Shoot metabolites of Haloxylon salicornicum seedlings after 15 days of water withholding

Haloxylon salicornicum is a perennial shrub of arid lands. Potted six-month-old seedlings were either kept well watered or had water withheld for 15 days. Shoots were then freeze-dried and their primary metabolites profiled by gas chromatography–Orbitrap mass spectrometry.

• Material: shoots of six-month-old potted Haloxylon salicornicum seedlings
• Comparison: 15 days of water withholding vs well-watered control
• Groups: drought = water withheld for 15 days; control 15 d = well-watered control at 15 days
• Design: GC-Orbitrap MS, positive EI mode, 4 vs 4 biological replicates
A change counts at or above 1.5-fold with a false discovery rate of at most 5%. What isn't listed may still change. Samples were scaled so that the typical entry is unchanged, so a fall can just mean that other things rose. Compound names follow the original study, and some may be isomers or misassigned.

Of 82 compounds compared, 2 were higher and none lower in “drought” than in “control 15 d”.

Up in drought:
metabolite	fold	replicates_agreeing
Glutathione	6.7-fold	4/4
N-Acetylputrescine	4.8-fold	4/4

Glutathione, a thiol antioxidant, and N-acetylputrescine, a polyamine derivative, both rose in shoots of droughted plants.